Sgsm1 (Small G protein signaling modulator 1) in Mus musculus

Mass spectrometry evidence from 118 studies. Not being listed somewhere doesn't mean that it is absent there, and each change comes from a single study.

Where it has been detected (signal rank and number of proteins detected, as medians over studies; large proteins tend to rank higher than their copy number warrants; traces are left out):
  hypothalamus; no. 1000 of 6000 (7 studies, 880 to 1600)
  pancreatic islets; no. 1200 of 7200 (4 studies, 890 to 1900)
  thalamus; no. 1500 of 8800 (1 study)
  midbrain; no. 1400 of 5100 (1 study)
  cultured hippocampal neurons; no. 1500 of 4400 (1 study)
  nucleus accumbens; no. 1700 of 5400 (1 study)
  olfactory bulb; no. 1700 of 5200 (2 studies, 1400 to 1900)
  suprachiasmatic nucleus; no. 990 of 1500 (1 study)
  prefrontal cortex; no. 2000 of 5600 (4 studies, 1900 to 3000)
  striatum; no. 2000 of 5700 (7 studies, 1500 to 2500)
  brain; no. 2100 of 5900 (31 studies, middle half 1900 to 2400)
  cerebral cortex; no. 2400 of 6300 (11 studies, middle half 2300 to 3300)
  forearm bone; no. 2400 of 6400 (1 study)
  frontal cortex; no. 2400 of 5400 (2 studies, 1900 to 3000)
  pelvis; no. 2600 of 6100 (1 study)
  hippocampus; no. 2400 of 5100 (26 studies, middle half 2100 to 2600)
  hippocampal neurons; no. 3000 of 7300 (2 studies, 2500 to 3400)
  corpus callosum; no. 2500 of 5100 (2 studies)
  cortex; no. 2700 of 5400 (2 studies, 2600 to 2700)
  spinal cord; no. 2700 of 5400 (2 studies, 1800 to 3600)
  full-grown oocytes; no. 2400 of 4200 (1 study)
  cortical neurons; no. 3500 of 7700 (2 studies, 3400 to 3600)
  circle of Willis; no. 2600 of 4000 (1 study)
  femur; no. 3300 of 6200 (1 study)
  cerebellum; no. 3500 of 6600 (5 studies, 2100 to 3800)
  retina; no. 4000 of 7300 (1 study)
  primary neurons; no. 4600 of 9200 (1 study)
  kidney; no. 4500 of 8200 (2 studies, 3500 to 5400)
  forebrain; no. 4400 of 7600 (1 study)
  small intestine; no. 4300 of 6900 (1 study)
  stomach; no. 4900 of 7700 (1 study)
  dorsal root ganglion; no. 5100 of 7900 (3 studies, 3500 to 5200)
  MIN6 cells; no. 5500 of 8300 (1 study)

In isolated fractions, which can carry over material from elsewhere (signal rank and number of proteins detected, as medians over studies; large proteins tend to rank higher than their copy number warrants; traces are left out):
  cerebral cortex, synaptoneurosomes; no. 1300 of 8600 (1 study)
  striatum, synaptosomes; no. 1900 of 7800 (1 study)

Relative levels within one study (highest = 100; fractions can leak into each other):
  brain 100, kidney 21, liver 18
  brain 100, liver 18, kidney 17
  brain 100, large intestine 18, stomach 18
  dorsal spinal cord 100, dorsal root ganglion 37, sciatic nerve 27

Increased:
  4 weeks vs 1 week of age, in brain of C57BL/6J mice: 2-fold (n=9)
  postnatal day 15 vs day 10, in oocytes isolated from mouse ovaries: 4.7-fold (n=6)

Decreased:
  4F mini-oocytes (day 21) vs in vivo fully grown oocytes, in oocyte-like cells (mini-oocytes) induced in culture from mouse embryonic stem cells vs fully grown oocytes collected from ovaries of mice: 7-fold (n=3)
  8F mini-oocytes (day 21) vs in vivo fully grown oocytes, in oocyte-like cells (mini-oocytes) induced in culture from mouse embryonic stem cells vs fully grown oocytes collected from ovaries of mice: 15-fold (n=3)

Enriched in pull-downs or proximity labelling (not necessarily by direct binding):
  Anxa1-Cre APEX2 pull-down vs Cre-negative control, Lrrk2 G2019S vehicle, in streptavidin pull-downs of APEX2-biotinylated proteins from the striatum of adult mice with Anxa1-Cre-targeted dopamine axons: quantified only in G2019S vehicle (n=3)

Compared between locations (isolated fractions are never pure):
  isolated brain endothelial cells vs full brain tissue, in Mus musculus: 26-fold lower (n=4)
  dorsal spinal cord vs dorsal root ganglia, in Mus musculus: 2.6-fold higher (n=6)
  kidney vs brain, in Mus musculus: 4.7-fold lower (n=2)
  kidney vs brain, in Mus musculus: 5.8-fold lower (n=2)
  liver vs brain, in Mus musculus: 5.5-fold lower (n=2)
  liver vs brain, in Mus musculus: 5.6-fold lower (n=2)

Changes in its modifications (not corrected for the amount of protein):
  S229 phosphorylation (Q8BPQ7): TrkC D240A;D242A knock-in vs wild type, in cortex of 4-6 week-old mice: 1.7-fold lower (n=4)
  S633 phosphorylation (Q8BPQ7): pilocarpine-induced status epilepticus vs mock treatment, both 4 h after, diazepam given to both, in hippocampus of adult male C57BL/6N mice: 1.3-fold higher (n=4)
  S755 phosphorylation (Q8BPQ7): high KCl (56 mM, 5 min) vs low KCl (5.6 mM, 5 min), in cultured hippocampal neurons from mouse embryos (DIV21): 1.4-fold higher (n=4)